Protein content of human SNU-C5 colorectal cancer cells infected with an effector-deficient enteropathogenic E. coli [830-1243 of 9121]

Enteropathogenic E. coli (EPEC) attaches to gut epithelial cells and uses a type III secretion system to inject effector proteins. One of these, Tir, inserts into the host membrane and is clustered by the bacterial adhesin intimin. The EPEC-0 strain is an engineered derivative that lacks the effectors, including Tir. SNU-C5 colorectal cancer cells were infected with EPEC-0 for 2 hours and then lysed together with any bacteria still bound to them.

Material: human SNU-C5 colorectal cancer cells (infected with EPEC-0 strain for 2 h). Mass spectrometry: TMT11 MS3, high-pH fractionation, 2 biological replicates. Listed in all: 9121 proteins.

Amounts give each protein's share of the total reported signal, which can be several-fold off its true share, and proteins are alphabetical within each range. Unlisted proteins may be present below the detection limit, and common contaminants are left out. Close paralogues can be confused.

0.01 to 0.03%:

| gene name | name | organism |
| --- | --- | --- |
| ABCD3 | ATP-binding cassette sub-family D member 3 | Homo sapiens |
| ABHD10 | Palmitoyl-protein thioesterase ABHD10, mitochondrial | Homo sapiens |
| ACAA2 | 3-ketoacyl-CoA thiolase, mitochondrial | Homo sapiens |
| ACO1 | Cytoplasmic aconitate hydratase | Homo sapiens |
| ACOT7 | Cytosolic acyl coenzyme A thioester hydrolase | Homo sapiens |
| ACSL3 | Fatty acid CoA ligase Acsl3 | Homo sapiens |
| ACTC1 | Actin, alpha cardiac muscle 1 | Homo sapiens |
| ACTL6A | Actin-like protein 6A | Homo sapiens |
| ADSS2 | Adenylosuccinate synthetase isozyme 2 | Homo sapiens |
| AFDN | Afadin | Homo sapiens |
| AHSA1 | Activator of 90 kDa heat shock protein ATPase homolog 1 | Homo sapiens |
| AIP | AH receptor-interacting protein | Homo sapiens |
| AK3 | GTP:AMP phosphotransferase AK3, mitochondrial | Homo sapiens |
| AKAP1 | A-kinase anchor protein 1, mitochondrial | Homo sapiens |
| AKR1A1 | Aldo-keto reductase family 1 member A1 | Homo sapiens |
| ALCAM | CD166 antigen | Homo sapiens |
| ALDH9A1 | 4-trimethylaminobutyraldehyde dehydrogenase | Homo sapiens |
| ALYREF | THO complex subunit 4 | Homo sapiens |
| ANXA11 | Annexin A11 | Homo sapiens |
| ANXA4 | Annexin A4 | Homo sapiens |
| AP2B1 | AP-2 complex subunit beta | Homo sapiens |
| AP2M1 | AP-2 complex subunit mu | Homo sapiens |
| APEH | Acylamino-acid-releasing enzyme | Homo sapiens |
| AQR | RNA helicase aquarius | Homo sapiens |
| ARFGAP3 | ADP-ribosylation factor GTPase-activating protein 3 | Homo sapiens |
| ARFIP1 | Arfaptin-1 | Homo sapiens |
| ARHGEF1 | Rho guanine nucleotide exchange factor 1 | Homo sapiens |
| ARHGEF16 | Rho guanine nucleotide exchange factor 16 | Homo sapiens |
| ARHGEF2 | Rho guanine nucleotide exchange factor 2 | Homo sapiens |
| ARPC1B | Actin-related protein 2/3 complex subunit 1B | Homo sapiens |
| ATL3 | Atlastin-3 | Homo sapiens |
| ATP1B1 | Sodium/potassium-transporting ATPase subunit beta-1 | Homo sapiens |
| ATP5PB | ATP synthase peripheral stalk subunit b, mitochondrial | Homo sapiens |
| ATP5PD | ATP synthase peripheral stalk subunit d, mitochondrial | Homo sapiens |
| ATP6V1A | V-type proton ATPase catalytic subunit A | Homo sapiens |
| ATXN10 | Ataxin-10 | Homo sapiens |
| ATXN2 | Ataxin-2 | Homo sapiens |
| BAG6 | Large proline-rich protein BAG6 | Homo sapiens |
| BAIAP2L1 | BAR/IMD domain-containing adapter protein 2-like 1 | Homo sapiens |
| BAZ1B | Tyrosine-protein kinase BAZ1B | Homo sapiens |
| BLMH | Bleomycin hydrolase | Homo sapiens |
| BMS1 | Ribosome biogenesis protein BMS1 homolog | Homo sapiens |
| BUB3 | Mitotic checkpoint protein BUB3 | Homo sapiens |
| C1QBP | Complement component 1 Q subcomponent-binding protein, mitochondrial | Homo sapiens |
| C9orf78 | Splicing factor C9orf78 | Homo sapiens |
| CAB39 | Calcium-binding protein 39 | Homo sapiens |
| CAPG | Macrophage-capping protein | Homo sapiens |
| CBX3 | Chromobox protein homolog 3 | Homo sapiens |
| CCDC47 | PAT complex subunit CCDC47 | Homo sapiens |
| CCDC6 | Coiled-coil domain-containing protein 6 | Homo sapiens |
| CDC5L | Cell division cycle 5-like protein | Homo sapiens |
| CDC73 | Parafibromin | Homo sapiens |
| CDKN2AIP | CDKN2A-interacting protein | Homo sapiens |
| CGN | Cingulin | Homo sapiens |
| CHCHD3 | MICOS complex subunit MIC19 | Homo sapiens |
| CHERP | Calcium homeostasis endoplasmic reticulum protein | Homo sapiens |
| CHORDC1 | Cysteine and histidine-rich domain-containing protein 1 | Homo sapiens |
| CIAPIN1 | Anamorsin | Homo sapiens |
| CKMT1A | Creatine kinase U-type, mitochondrial | Homo sapiens |
| CLINT1 | Clathrin interactor 1 | Homo sapiens |
| CLPX | ATP-dependent clpX-like chaperone, mitochondrial | Homo sapiens |
| COLGALT1 | Procollagen galactosyltransferase 1 | Homo sapiens |
| COPS2 | COP9 signalosome complex subunit 2 | Homo sapiens |
| CORO1A | Coronin-1A | Homo sapiens |
| COX5B | Cytochrome c oxidase subunit 5B, mitochondrial | Homo sapiens |
| CPOX | Oxygen-dependent coproporphyrinogen-III oxidase, mitochondrial | Homo sapiens |
| CPSF6 | Cleavage and polyadenylation specificity factor subunit 6 | Homo sapiens |
| CPSF7 | Cleavage and polyadenylation specificity factor subunit 7 | Homo sapiens |
| CRKL | Crk-like protein | Homo sapiens |
| CRNKL1 | Crooked neck-like protein 1 | Homo sapiens |
| CRYZ | Quinone oxidoreductase | Homo sapiens |
| CSRP1 | Cysteine and glycine-rich protein 1 | Homo sapiens |
| CSTF3 | Cleavage stimulation factor subunit 3 | Homo sapiens |
| CTCF | Transcriptional repressor CTCF | Homo sapiens |
| CTNNBL1 | Beta-catenin-like protein 1 | Homo sapiens |
| CTR9 | RNA polymerase-associated protein CTR9 homolog | Homo sapiens |
| CYFIP1 | Cytoplasmic FMR1-interacting protein 1 | Homo sapiens |
| CYRIB | CYFIP-related Rac1 interactor B | Homo sapiens |
| DAP3 | Small ribosomal subunit protein mS29 | Homo sapiens |
| DBNL | Drebrin-like protein | Homo sapiens |
| DCAF13 | DDB1- and CUL4-associated factor 13 | Homo sapiens |
| DCTN2 | Dynactin subunit 2 | Homo sapiens |
| DDAH1 | N(G),N(G)-dimethylarginine dimethylaminohydrolase 1 | Homo sapiens |
| DDX10 | Probable ATP-dependent RNA helicase DDX10 | Homo sapiens |
| DDX27 | Probable ATP-dependent RNA helicase DDX27 | Homo sapiens |
| DDX56 | Probable ATP-dependent RNA helicase DDX56 | Homo sapiens |
| DHX29 | ATP-dependent RNA helicase DHX29 | Homo sapiens |
| DHX38 | Pre-mRNA-splicing factor ATP-dependent RNA helicase PRP16 | Homo sapiens |
| DIMT1 | Dimethyladenosine transferase | Homo sapiens |
| DLAT | Dihydrolipoyllysine-residue acetyltransferase component of pyruvate dehydrogenase complex, mitochondrial | Homo sapiens |
| DLG1 | Disks large homolog 1 | Homo sapiens |
| DLST | Dihydrolipoyllysine-residue succinyltransferase component of 2-oxoglutarate dehydrogenase complex, mitochondrial | Homo sapiens |
| DNAAF5 | Dynein axonemal assembly factor 5 | Homo sapiens |
| DNAJB11 | DnaJ homolog subfamily B member 11 | Homo sapiens |
| DNAJC13 | DnaJ homolog subfamily C member 13 | Homo sapiens |
| DNAJC7 | DnaJ homolog subfamily C member 7 | Homo sapiens |
| DNAJC8 | DnaJ homolog subfamily C member 8 | Homo sapiens |
| DNAJC9 | DnaJ homolog subfamily C member 9 | Homo sapiens |
| DNTTIP2 | Deoxynucleotidyltransferase terminal-interacting protein 2 | Homo sapiens |
| DPP9 | Dipeptidyl peptidase 9 | Homo sapiens |
| DRG1 | Developmentally-regulated GTP-binding protein 1 | Homo sapiens |
| DSG2 | Desmoglein-2 | Homo sapiens |
| DSTN | Destrin | Homo sapiens |
| DTYMK | Thymidylate kinase | Homo sapiens |
| EBNA1BP2 | Probable rRNA-processing protein EBP2 | Homo sapiens |
| EDC4 | Enhancer of mRNA-decapping protein 4 | Homo sapiens |
| EDF1 | Endothelial differentiation-related factor 1 | Homo sapiens |
| EIF2B1 | Translation initiation factor eIF2B subunit alpha | Homo sapiens |
| EIF3F | Eukaryotic translation initiation factor 3 subunit F | Homo sapiens |
| EIF3H | Eukaryotic translation initiation factor 3 subunit H | Homo sapiens |
| EIF3M | Eukaryotic translation initiation factor 3 subunit M | Homo sapiens |
| EIF6 | Eukaryotic translation initiation factor 6 | Homo sapiens |
| ELAC2 | Zinc phosphodiesterase ELAC protein 2 | Homo sapiens |
| EMC1 | ER membrane protein complex subunit 1 | Homo sapiens |
| EMD | Emerin | Homo sapiens |
| EML4 | Echinoderm microtubule-associated protein-like 4 | Homo sapiens |
| eno | Enolase | Escherichia coli |
| EPCAM | Epithelial cell adhesion molecule | Homo sapiens |
| EPS15L1 | Epidermal growth factor receptor substrate 15-like 1 | Homo sapiens |
| ERCC6L | DNA excision repair protein ERCC-6-like | Homo sapiens |
| ERH | Enhancer of rudimentary homolog | Homo sapiens |
| ERO1A | ERO1-like protein alpha | Homo sapiens |
| ERP29 | Endoplasmic reticulum resident protein 29 | Homo sapiens |
| ERP44 | Endoplasmic reticulum resident protein 44 | Homo sapiens |
| ESD | S-formylglutathione hydrolase | Homo sapiens |
| ETFB | Electron transfer flavoprotein subunit beta | Homo sapiens |
| FAF2 | FAS-associated factor 2 | Homo sapiens |
| FAM136A | Protein FAM136A | Homo sapiens |
| FAM3C | Protein FAM3C | Homo sapiens |
| FKBP10 | Peptidyl-prolyl cis-trans isomerase FKBP10 | Homo sapiens |
| FKBP3 | Peptidyl-prolyl cis-trans isomerase FKBP3 | Homo sapiens |
| FTSJ3 | pre-rRNA 2'-O-ribose RNA methyltransferase FTSJ3 | Homo sapiens |
| fusA | Elongation factor G | Escherichia coli |
| GEMIN4 | Gem-associated protein 4 | Homo sapiens |
| GIGYF2 | GRB10-interacting GYF protein 2 | Homo sapiens |
| GLO1 | Lactoylglutathione lyase | Homo sapiens |
| GNL2 | Nucleolar GTP-binding protein 2 | Homo sapiens |
| GNL3 | Guanine nucleotide-binding protein-like 3 | Homo sapiens |
| GNPDA1 | Glucosamine-6-phosphate deaminase 1 | Homo sapiens |
| GOLGA3 | Golgin subfamily A member 3 | Homo sapiens |
| GRHPR | Glyoxylate reductase/hydroxypyruvate reductase | Homo sapiens |
| GRSF1 | G-rich sequence factor 1 | Homo sapiens |
| GTF3C1 | General transcription factor 3C polypeptide 1 | Homo sapiens |
| GTF3C4 | General transcription factor 3C polypeptide 4 | Homo sapiens |
| H1-10 | Histone H1.10 | Homo sapiens |
| H2AX | Histone H2AX | Homo sapiens |
| H2AZ2 | Histone H2A.V | Homo sapiens |
| HADH | Hydroxyacyl-coenzyme A dehydrogenase, mitochondrial | Homo sapiens |
| HECTD1 | E3 ubiquitin-protein ligase HECTD1 | Homo sapiens |
| HINT1 | Adenosine 5'-monophosphoramidase HINT1 | Homo sapiens |
| HIP1R | Huntingtin-interacting protein 1-related protein | Homo sapiens |
| HK2 | Hexokinase-2 | Homo sapiens |
| HM13 | Signal peptide peptidase | Homo sapiens |
| HMGB2 | High mobility group protein B2 | Homo sapiens |
| HMGB3 | High mobility group protein B3 | Homo sapiens |
| HMGN2 | Non-histone chromosomal protein HMG-17 | Homo sapiens |
| HMOX2 | Heme oxygenase 2 | Homo sapiens |
| HNRNPA0 | Heterogeneous nuclear ribonucleoprotein A0 | Homo sapiens |
| HNRNPF | Heterogeneous nuclear ribonucleoprotein F | Homo sapiens |
| HNRNPH1 | Heterogeneous nuclear ribonucleoprotein H | Homo sapiens |
| HNRNPH3 | Heterogeneous nuclear ribonucleoprotein H3 | Homo sapiens |
| HPCAL1 | Hippocalcin-like protein 1 | Homo sapiens |
| HSD17B10 | 3-hydroxyacyl-CoA dehydrogenase type-2 | Homo sapiens |
| IK | Protein Red | Homo sapiens |
| INF2 | Inverted formin-2 | Homo sapiens |
| INPP4B | Inositol polyphosphate 4-phosphatase type II | Homo sapiens |
| IPO4 | Importin-4 | Homo sapiens |
| IPO8 | Importin-8 | Homo sapiens |
| ITGA3 | Integrin alpha-3 | Homo sapiens |
| ITPA | Inosine triphosphate pyrophosphatase | Homo sapiens |
| KDM1A | Lysine-specific histone demethylase 1A | Homo sapiens |
| KDM3B | Lysine-specific demethylase 3B | Homo sapiens |
| KIAA1671 | Uncharacterized protein KIAA1671 | Homo sapiens |
| KIF23 | Kinesin-like protein KIF23 | Homo sapiens |
| KIF2A | Kinesin-like protein KIF2A | Homo sapiens |
| KIF4A | Chromosome-associated kinesin KIF4A | Homo sapiens |
| KIFC1 | Kinesin-like protein KIFC1 | Homo sapiens |
| KLC1 | Kinesin light chain 1 | Homo sapiens |
| KPNA2 | Importin subunit alpha-1 | Homo sapiens |
| KRR1 | KRR1 small subunit processome component homolog | Homo sapiens |
| LAD1 | Ladinin-1 | Homo sapiens |
| LAMB3 | Laminin subunit beta-3 | Homo sapiens |
| LEMD3 | Inner nuclear membrane protein Man1 | Homo sapiens |
| LIG3 | DNA ligase 3 | Homo sapiens |
| LIMS1 | LIM and senescent cell antigen-like-containing domain protein 1 | Homo sapiens |
| LMAN2 | Vesicular integral-membrane protein VIP36 | Homo sapiens |
| LPCAT2 | Lysophosphatidylcholine acyltransferase 2 | Homo sapiens |
| LRRC47 | Leucine-rich repeat-containing protein 47 | Homo sapiens |
| MAGOH | Protein mago nashi homolog | Homo sapiens |
| MANF | Mesencephalic astrocyte-derived neurotrophic factor | Homo sapiens |
| MAPK1 | Mitogen-activated protein kinase 1 | Homo sapiens |
| MCCC2 | Methylcrotonoyl-CoA carboxylase beta chain, mitochondrial | Homo sapiens |
| MDC1 | Mediator of DNA damage checkpoint protein 1 | Homo sapiens |
| ME2 | NAD-dependent malic enzyme, mitochondrial | Homo sapiens |
| MLEC | Malectin | Homo sapiens |
| MPRIP | Myosin phosphatase Rho-interacting protein | Homo sapiens |
| MRPL45 | Large ribosomal subunit protein mL45 | Homo sapiens |
| MRTO4 | mRNA turnover protein 4 homolog | Homo sapiens |
| MTA1 | Metastasis-associated protein MTA1 | Homo sapiens |
| MYO1E | Unconventional myosin-Ie | Homo sapiens |
| NAA10 | N-alpha-acetyltransferase 10 | Homo sapiens |
| NAE1 | NEDD8-activating enzyme E1 regulatory subunit | Homo sapiens |
| NAMPT | Nicotinamide phosphoribosyltransferase | Homo sapiens |
| NANS | N-acetylneuraminate-9-phosphate synthase | Homo sapiens |
| NAP1L1 | Nucleosome assembly protein 1-like 1 | Homo sapiens |
| NCAPD3 | Condensin-2 complex subunit D3 | Homo sapiens |
| NCAPH | Condensin complex subunit 2 | Homo sapiens |
| NDUFA9 | NADH dehydrogenase [ubiquinone] 1 alpha subcomplex subunit 9, mitochondrial | Homo sapiens |
| NEK9 | Serine/threonine-protein kinase Nek9 | Homo sapiens |
| NFKB2 | Nuclear factor NF-kappa-B p100 subunit | Homo sapiens |
| NHLRC2 | NHL repeat-containing protein 2 | Homo sapiens |
| NIFK | MKI67 FHA domain-interacting nucleolar phosphoprotein | Homo sapiens |
| NIT2 | Omega-amidase NIT2 | Homo sapiens |
| NKRF | NF-kappa-B-repressing factor | Homo sapiens |
| NLN | Neurolysin, mitochondrial | Homo sapiens |
| NMD3 | 60S ribosomal export protein NMD3 | Homo sapiens |
| NME1 | Nucleoside diphosphate kinase A | Homo sapiens |
| NMT1 | Glycylpeptide N-tetradecanoyltransferase 1 | Homo sapiens |
| NOC2L | Nucleolar complex protein 2 homolog | Homo sapiens |
| NOL6 | Nucleolar protein 6 | Homo sapiens |
| NOP14 | Nucleolar protein 14 | Homo sapiens |
| NPC2 | NPC intracellular cholesterol transporter 2 | Homo sapiens |
| NT5C3A | Cytosolic 5'-nucleotidase 3A | Homo sapiens |
| NUDT5 | ADP-sugar pyrophosphatase | Homo sapiens |
| NUP160 | Nuclear pore complex protein Nup160 | Homo sapiens |
| OAS3 | 2'-5'-oligoadenylate synthase 3 | Homo sapiens |
| OSBPL3 | Oxysterol-binding protein-related protein 3 | Homo sapiens |
| OSBPL8 | Oxysterol-binding protein-related protein 8 | Homo sapiens |
| PAFAH1B1 | Platelet-activating factor acetylhydrolase IB subunit beta | Homo sapiens |
| PAK1IP1 | p21-activated protein kinase-interacting protein 1 | Homo sapiens |
| PALS2 | Protein PALS2 | Homo sapiens |
| PAPOLA | Poly(A) polymerase alpha | Homo sapiens |
| PAPSS1 | Bifunctional 3'-phosphoadenosine 5'-phosphosulfate synthase 1 | Homo sapiens |
| PARN | Poly(A)-specific ribonuclease PARN | Homo sapiens |
| PATJ | InaD-like protein | Homo sapiens |
| PBDC1 | Protein PBDC1 | Homo sapiens |
| PBK | Lymphokine-activated killer T-cell-originated protein kinase | Homo sapiens |
| PCBP1 | Poly(rC)-binding protein 1 | Homo sapiens |
| PCMT1 | Protein-L-isoaspartate(D-aspartate) O-methyltransferase | Homo sapiens |
| PCNP | PEST proteolytic signal-containing nuclear protein | Homo sapiens |
| PDCD5 | Programmed cell death protein 5 | Homo sapiens |
| PDE12 | 2',5'-phosphodiesterase 12 | Homo sapiens |
| PDHA1 | Pyruvate dehydrogenase E1 component subunit alpha, somatic form, mitochondrial | Homo sapiens |
| PDHB | Pyruvate dehydrogenase E1 component subunit beta, mitochondrial | Homo sapiens |
| PDXDC1 | Pyridoxal-dependent decarboxylase domain-containing protein 1 | Homo sapiens |
| PEBP1 | Phosphatidylethanolamine-binding protein 1 | Homo sapiens |
| PFDN2 | Prefoldin subunit 2 | Homo sapiens |
| PFDN5 | Prefoldin subunit 5 | Homo sapiens |
| pflB | Formate acetyltransferase 1 | Escherichia coli |
| PGM3 | Phosphoacetylglucosamine mutase | Homo sapiens |
| PHIP | PH-interacting protein | Homo sapiens |
| PITPNB | Phosphatidylinositol transfer protein beta isoform | Homo sapiens |
| PLEK2 | Pleckstrin-2 | Homo sapiens |
| PM20D2 | Xaa-Arg dipeptidase | Homo sapiens |
| PNP | Purine nucleoside phosphorylase | Homo sapiens |
| POLA1 | DNA polymerase alpha catalytic subunit | Homo sapiens |
| POLR1B | DNA-directed RNA polymerase I subunit RPA2 | Homo sapiens |
| PPAT | Amidophosphoribosyltransferase | Homo sapiens |
| PPFIBP1 | Liprin-beta-1 | Homo sapiens |
| PPIL4 | Peptidyl-prolyl cis-trans isomerase-like 4 | Homo sapiens |
| PPM1A | Protein phosphatase 1A | Homo sapiens |
| PPME1 | Protein phosphatase methylesterase 1 | Homo sapiens |
| PPP1R10 | Serine/threonine-protein phosphatase 1 regulatory subunit 10 | Homo sapiens |
| PPP1R13L | RelA-associated inhibitor | Homo sapiens |
| PPP5C | Serine/threonine-protein phosphatase 5 | Homo sapiens |
| PPP6R3 | Serine/threonine-protein phosphatase 6 regulatory subunit 3 | Homo sapiens |
| PPWD1 | Peptidylprolyl isomerase domain and WD repeat-containing protein 1 | Homo sapiens |
| PRKAA1 | 5'-AMP-activated protein kinase catalytic subunit alpha-1 | Homo sapiens |
| PRKAR2A | cAMP-dependent protein kinase type II-alpha regulatory subunit | Homo sapiens |
| PRPF31 | U4/U6 small nuclear ribonucleoprotein Prp31 | Homo sapiens |
| PRRC1 | Protein PRRC1 | Homo sapiens |
| PRRC2A | Protein PRRC2A | Homo sapiens |
| PSMA4 | Proteasome subunit alpha type-4 | Homo sapiens |
| PSMA5 | Proteasome subunit alpha type-5 | Homo sapiens |
| PSMB2 | Proteasome subunit beta type-2 | Homo sapiens |
| PSMD4 | 26S proteasome non-ATPase regulatory subunit 4 | Homo sapiens |
| PSMD7 | 26S proteasome non-ATPase regulatory subunit 7 | Homo sapiens |
| PSMD8 | 26S proteasome non-ATPase regulatory subunit 8 | Homo sapiens |
| PSME2 | Proteasome activator complex subunit 2 | Homo sapiens |
| PTCD3 | Small ribosomal subunit protein mS39 | Homo sapiens |
| PTGES3 | Prostaglandin E synthase 3 | Homo sapiens |
| PTPA | Serine/threonine-protein phosphatase 2A activator | Homo sapiens |
| PTPN6 | Tyrosine-protein phosphatase non-receptor type 6 | Homo sapiens |
| RAB10 | Ras-related protein Rab-10 | Homo sapiens |
| RAD23B | UV excision repair protein RAD23 homolog B | Homo sapiens |
| RAD50 | DNA repair protein RAD50 | Homo sapiens |
| RAE1 | mRNA export factor RAE1 | Homo sapiens |
| RAP1GDS1 | Rap1 GTPase-GDP dissociation stimulator 1 | Homo sapiens |
| RB1 | Retinoblastoma-associated protein | Homo sapiens |
| RBM17 | Splicing factor 45 | Homo sapiens |
| RBM26 | RNA-binding protein 26 | Homo sapiens |
| RBMS2 | RNA-binding motif, single-stranded-interacting protein 2 | Homo sapiens |
| RCN1 | Reticulocalbin-1 | Homo sapiens |
| RFC4 | Replication factor C subunit 4 | Homo sapiens |
| RNF20 | E3 ubiquitin-protein ligase BRE1A | Homo sapiens |
| RNF40 | E3 ubiquitin-protein ligase BRE1B | Homo sapiens |
| RNMT | mRNA cap guanine-N(7) methyltransferase | Homo sapiens |
| RPL14 | Large ribosomal subunit protein eL14 | Homo sapiens |
| RPL15 | Large ribosomal subunit protein eL15 | Homo sapiens |
| RPL18 | Large ribosomal subunit protein eL18 | Homo sapiens |
| RPL19 | Large ribosomal subunit protein eL19 | Homo sapiens |
| RPL27 | Large ribosomal subunit protein eL27 | Homo sapiens |
| RPL30 | Large ribosomal subunit protein eL30 | Homo sapiens |
| RPL31 | Large ribosomal subunit protein eL31 | Homo sapiens |
| RPL34 | Large ribosomal subunit protein eL34 | Homo sapiens |
| RPL35A | Large ribosomal subunit protein eL33 | Homo sapiens |
| RPN2 | Dolichyl-diphosphooligosaccharide--protein glycosyltransferase subunit 2 | Homo sapiens |
| rpoB | DNA-directed RNA polymerase subunit beta | Escherichia coli |
| RPS13 | Small ribosomal subunit protein uS15 | Homo sapiens |
| RPS15A | Small ribosomal subunit protein uS8 | Homo sapiens |
| RPS24 | Small ribosomal subunit protein eS24 | Homo sapiens |
| RPS25 | Small ribosomal subunit protein eS25 | Homo sapiens |
| RPS6KA1 | Ribosomal protein S6 kinase alpha-1 | Homo sapiens |
| RPS6KA3 | Ribosomal protein S6 kinase alpha-3 | Homo sapiens |
| rpsA | Small ribosomal subunit protein bS1 | Escherichia coli |
| RRP1 | Ribosomal RNA processing protein 1 homolog A | Homo sapiens |
| RRP1B | Ribosomal RNA processing protein 1 homolog B | Homo sapiens |
| S100A10 | Protein S100-A10 | Homo sapiens |
| SARS1 | Serine--tRNA ligase, cytoplasmic | Homo sapiens |
| SBDS | Ribosome maturation protein SBDS | Homo sapiens |
| SCEL | Sciellin | Homo sapiens |
| SCRIB | Protein scribble homolog | Homo sapiens |
| SDHB | Succinate dehydrogenase [ubiquinone] iron-sulfur subunit, mitochondrial | Homo sapiens |
| SEC13 | Protein SEC13 homolog | Homo sapiens |
| SEC23B | Protein transport protein Sec23B | Homo sapiens |
| SEC23IP | SEC23-interacting protein | Homo sapiens |
| SEC24D | Protein transport protein Sec24D | Homo sapiens |
| SETD3 | Actin-histidine N-methyltransferase | Homo sapiens |
| SF3A2 | Splicing factor 3A subunit 2 | Homo sapiens |
| SGTA | Small glutamine-rich tetratricopeptide repeat-containing protein alpha | Homo sapiens |
| SIN3A | Paired amphipathic helix protein Sin3a | Homo sapiens |
| SKP1 | S-phase kinase-associated protein 1 | Homo sapiens |
| SLC12A2 | Solute carrier family 12 member 2 | Homo sapiens |
| SLC16A3 | Monocarboxylate transporter 4 | Homo sapiens |
| SLC7A5 | Large neutral amino acids transporter small subunit 1 | Homo sapiens |
| SLTM | SAFB-like transcription modulator | Homo sapiens |
| SMARCC1 | SWI/SNF complex subunit SMARCC1 | Homo sapiens |
| SMS | Spermine synthase | Homo sapiens |
| SMU1 | WD40 repeat-containing protein SMU1 | Homo sapiens |
| SNRNP40 | U5 small nuclear ribonucleoprotein 40 kDa protein | Homo sapiens |
| SNRPA1 | U2 small nuclear ribonucleoprotein A' | Homo sapiens |
| SNRPD2 | Small nuclear ribonucleoprotein Sm D2 | Homo sapiens |
| SNX1 | Sorting nexin-1 | Homo sapiens |
| SNX2 | Sorting nexin-2 | Homo sapiens |
| SNX5 | Sorting nexin-5 | Homo sapiens |
| SNX6 | Sorting nexin-6 | Homo sapiens |
| SNX9 | Sorting nexin-9 | Homo sapiens |
| SPAG9 | C-Jun-amino-terminal kinase-interacting protein 4 | Homo sapiens |
| SPATS2L | SPATS2-like protein | Homo sapiens |
| SPTLC1 | Serine palmitoyltransferase 1 | Homo sapiens |
| SQOR | Sulfide:quinone oxidoreductase, mitochondrial | Homo sapiens |
| SRP14 | Signal recognition particle 14 kDa protein | Homo sapiens |
| SRPRB | Signal recognition particle receptor subunit beta | Homo sapiens |
| SRSF3 | Serine/arginine-rich splicing factor 3 | Homo sapiens |
| SRSF9 | Serine/arginine-rich splicing factor 9 | Homo sapiens |
| STAT1 | Signal transducer and activator of transcription 1-alpha/beta | Homo sapiens |
| STAT3 | Signal transducer and activator of transcription 3 | Homo sapiens |
| STT3A | Dolichyl-diphosphooligosaccharide--protein glycosyltransferase subunit STT3A | Homo sapiens |
| SUB1 | Activated RNA polymerase II transcriptional coactivator p15 | Homo sapiens |
| SUCLA2 | Succinate--CoA ligase [ADP-forming] subunit beta, mitochondrial | Homo sapiens |
| SYMPK | Symplekin | Homo sapiens |
| TAX1BP1 | Tax1-binding protein 1 | Homo sapiens |
| TBCA | Tubulin-specific chaperone A | Homo sapiens |
| TCEA1 | Transcription elongation factor A protein 1 | Homo sapiens |
| TCF25 | Ribosome quality control complex subunit TCF25 | Homo sapiens |
| TECR | Very-long-chain enoyl-CoA reductase | Homo sapiens |
| THOC2 | THO complex subunit 2 | Homo sapiens |
| THOP1 | Thimet oligopeptidase | Homo sapiens |
| THUMPD1 | THUMP domain-containing protein 1 | Homo sapiens |
| TM9SF4 | Transmembrane 9 superfamily member 4 | Homo sapiens |
| TMX1 | Thioredoxin-related transmembrane protein 1 | Homo sapiens |
| TMX3 | Protein disulfide-isomerase TMX3 | Homo sapiens |
| TOR1AIP1 | Torsin-1A-interacting protein 1 | Homo sapiens |
| TRMT6 | tRNA (adenine(58)-N(1))-methyltransferase non-catalytic subunit TRM6 | Homo sapiens |
| TSN | Translin | Homo sapiens |
| TSNAX | Translin-associated protein X | Homo sapiens |
| TSR1 | Pre-rRNA-processing protein TSR1 homolog | Homo sapiens |
| TTC1 | Tetratricopeptide repeat protein 1 | Homo sapiens |
| TUBA4A | Tubulin alpha-4A chain | Homo sapiens |
| U2AF2 | Splicing factor U2AF 65 kDa subunit | Homo sapiens |
| U2SURP | U2 snRNP-associated SURP motif-containing protein | Homo sapiens |
| UBA3 | NEDD8-activating enzyme E1 catalytic subunit | Homo sapiens |
| UBE2N | Ubiquitin-conjugating enzyme E2 N | Homo sapiens |
| UCHL5 | Ubiquitin carboxyl-terminal hydrolase isozyme L5 | Homo sapiens |
| UGP2 | UTP--glucose-1-phosphate uridylyltransferase | Homo sapiens |
| UMPS | Uridine 5'-monophosphate synthase | Homo sapiens |
| UPP1 | Uridine phosphorylase 1 | Homo sapiens |
| USP10 | Ubiquitin carboxyl-terminal hydrolase 10 | Homo sapiens |
| USP24 | Ubiquitin carboxyl-terminal hydrolase 24 | Homo sapiens |
| USP9X | Ubiquitin carboxyl-terminal hydrolase 9X | Homo sapiens |
| UTP14A | U3 small nucleolar RNA-associated protein 14 homolog A | Homo sapiens |
| UTP15 | U3 small nucleolar RNA-associated protein 15 homolog | Homo sapiens |
| UTP6 | U3 small nucleolar RNA-associated protein 6 homolog | Homo sapiens |
| VAPA | Vesicle-associated membrane protein-associated protein A | Homo sapiens |
| VAPB | Vesicle-associated membrane protein-associated protein B/C | Homo sapiens |
| VASP | Vasodilator-stimulated phosphoprotein | Homo sapiens |
| VAT1 | Synaptic vesicle membrane protein VAT-1 homolog | Homo sapiens |
| VIM | Vimentin | Homo sapiens |
| VRK1 | Serine/threonine-protein kinase VRK1 | Homo sapiens |
| WAPL | Wings apart-like protein homolog | Homo sapiens |
| WDR12 | Ribosome biogenesis protein WDR12 | Homo sapiens |
| WDR3 | WD repeat-containing protein 3 | Homo sapiens |
| WDR43 | WD repeat-containing protein 43 | Homo sapiens |
| WDR75 | WD repeat-containing protein 75 | Homo sapiens |
| WNK1 | Serine/threonine-protein kinase WNK1 | Homo sapiens |
| XPNPEP1 | Xaa-Pro aminopeptidase 1 | Homo sapiens |
| YBX1 | Y-box-binding protein 1 | Homo sapiens |
| YTHDC2 | 3'-5' RNA helicase YTHDC2 | Homo sapiens |
| YWHAG | 14-3-3 protein gamma | Homo sapiens |
| YWHAH | 14-3-3 protein eta | Homo sapiens |
| YWHAQ | 14-3-3 protein theta | Homo sapiens |
| ZC3H11A | Zinc finger CCCH domain-containing protein 11A | Homo sapiens |
| ZC3HAV1 | Zinc finger CCCH-type antiviral protein 1 | Homo sapiens |
| ZYX | Zyxin | Homo sapiens |